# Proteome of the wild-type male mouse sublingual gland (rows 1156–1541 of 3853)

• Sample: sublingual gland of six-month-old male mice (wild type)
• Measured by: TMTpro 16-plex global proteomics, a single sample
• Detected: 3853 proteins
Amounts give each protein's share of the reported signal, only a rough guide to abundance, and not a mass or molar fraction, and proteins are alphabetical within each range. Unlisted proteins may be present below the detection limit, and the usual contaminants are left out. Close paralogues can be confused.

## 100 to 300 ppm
• Abi1
• Acaca
• Acad10
• Acat2
• Acin1
• Acsl3
• Acss2
• Actr1a
• Add1
• Adrm1
• Adsl
• Adss2
• Agfg2
• Agrn
• Akap9
• Akr1b8
• Akr1c13
• Alg5
• Alyref
• Amt
• Anp32b
• Anp32e
• Aoc3
• Ap2a2
• Ap2b1
• Ap2m1
• Ap3m1
• Apip
• Apmap
• Apoh
• Arf6
• Arfgef3
• Arl6ip5
• Arpc5
• Aspn
• Atl3
• Atp2b1
• Atp5if1
• Atp6v0d1
• Atp6v1c1
• Atp6v1h
• Atp9a
• Auh
• Bcl2l14
• Blmh
• Brk1
• Btf3
• C1galt1
• Ca12
• Ca2
• Camk2d
• Capn1
• Cavin2
• Cbr4
• Cbx1
• Ccar1
• Ccdc6
• Ccs
• Cfh
• Chd4
• Chmp1b1
• Chmp4b
• Cisd2
• Ckap5
• Clic4
• Cnn3
• Cog2
• Cog4
• Cog6
• Cog7
• Col18a1
• Comt
• Cops2
• Cops3
• Cops4
• Cops6
• Cotl1
• Cox7a2
• Cracr2a
• Csnk1a1
• Ctbp1
• Cul3
• Cutc
• Cyp20a1
• Cyp2s1
• Dag1
• Dbi
• Dbnl
• Ddah2
• Ddx6
• Dglucy
• Dhrs7
• Diaph1
• Dock7
• Dop1b
• Dpep1
• Drg1
• Dsc2
• Dtnb
• Dync1i2
• Dync1li2
• Dynll1
• Dynll2
• Ecpas
• Edf1
• Eftud2
• Eif2a
• Eif3d
• Eif4e
• Elapor1
• Eml2
• Epb41l2
• Erbin
• Erh
• Fabp5
• Fam114a2
• Fam3b
• Farp2
• Fermt2
• Fis1
• Flii
• Flot2
• Fmo2
• Fn1
• Fndc3a
• Fxr1
• G3bp2
• Gaa
• Gak
• Galnt2
• Gclc
• Gde1
• Gga1
• Ggh
• Glb1
• Glrx3
• Gmps
• Gnai2
• Gng12
• Gng5
• Gns
• Golm2
• Gopc
• Gosr1
• Gosr2
• Gps1
• Guk1
• H2bu2
• Hagh
• Hexa
• Hgs
• Hint2
• Hm13
• Hmgn1
• Hnrnph2
• Hnrnpll
• Hnrnpul1
• Hook1
• Hook2
• Hp1bp3
• Hsd17b12
• Hsd17b4
• Hspa4l
• Hsph1
• Huwe1
• Igf2r
• Ilf2
• Ilf3
• Inmt
• Ipo5
• Irgm1
• Isoc1
• Isoc2a
• Ist1
• Itpa
• Kif21a
• Klhdc7a
• Ktn1
• Lactb2
• Lama4
• Lamp1
• Lims1
• Lin7c
• Lpp
• Luc7l2
• Lxn
• Lypla1
• Map2k2
• Map7
• Mapk1
• Mdp1
• Me1
• Mecp2
• Mecr
• Metap2
• Mlph
• Mpp7
• Mpst
• Mtap
• Mtch2
• Mtx1
• Myo1b
• Napg
• Ncald
• Nckap1
• Ndufa12
• Ndufa6
• Ndufb3
• Ndufb4
• Ndufb9
• Ndufc2
• Ndufv3
• Nherf2
• Nit1
• Nln
• Nlrx1
• Nmt1
• Nomo1
• Nop56
• Npc2
• Nras
• Nt5c
• Nudc
• Nudcd1
• Nudt21
• Nup93
• Nutf2
• Ogn
• Oplah
• Os9
• Otub1
• Oxsr1
• P01878, Ig alpha chain C region
• Pacsin2
• Pafah1b3
• Paics
• Papss1
• Parp1
• Pawr
• Pcbd2
• Pcmt1
• Pcna
• Pcp4
• Pdap1
• Pdcd6
• Pdhx
• Pdk1
• Pfdn6
• Pfkm
• Pgghg
• Pgrmc2
• Phpt1
• Pkp3
• Plcd1
• Plg
• Plin4
• Plpbp
• Pls3
• Pml
• Pmpca
• Pnp
• Ppid
• Ppp1cb
• Ppp5c
• Ppt1
• Prkca
• Prmt1
• Psmb2
• Psmb5
• Psmb7
• Psmd14
• Psmd5
• Psme2
• Ptpn6
• Puf60
• Purb
• Pxn
• Pycard
• Pycr3
• Rab3gap1
• Rab3gap2
• Rab4a
• Rai14
• Rala
• Ranbp1
• Rbm39
• Rbm47
• Reep5
• Rer1
• Rpl14
• Rpl22
• Rplp1
• Rps6ka1
• Rras
• Rtn4
• Rufy1
• Ruvbl1
• Ruvbl2
• S100a10
• Sae1
• Safb
• Sap18
• Sarnp
• Sbds
• Scamp1
• Scrib
• Sec11c
• Sec61b
• Sec62
• Sec63
• Selenof
• Sephs1
• Serpina1e
• Serpinb1a
• Serpinc1
• Sf3a1
• Sf3a3
• Sh3bgrl2
• Sh3glb1
• Shmt1
• Skic8
• Slc1a5
• Slc25a35
• Slc35a1
• Slc35b2
• Sltm
• Smarcc2
• Smc1a
• Snrpa1
• Snrpd3
• Snrpg
• Snu13
• Snx12
• Snx3
• Snx5
• Sord
• Src
• Sri
• Srrm2
• Ssrp1
• Stim1
• Strn3
• Stx12
• Stx6
• Stx7
• Sub1
• Surf4
• Syap1
• Synm
• Tbc1d15
• Tbc1d4
• Tcaf2
• Tcerg1
• Tcn2
• Tcof1
• Tes
• Tial1
• Timm13
• Timm44
• Timm8a1
• Tln2
• Tmed5
• Tmem165
• Tmx1
• Tnks1bp1
• Tnpo1
• Tom1
• Tomm70
• Trap1
• Ttr
• Txlna
• Txnrd1
• Ubap2l
• Ubr4
• Uchl5
• Uqcrq
• Usp14
• Usp4
• Vamp8
• Vps29
• Vps45
• Vps4b
• Wasf2
• Xdh
• Zc3h15
• Zmpste24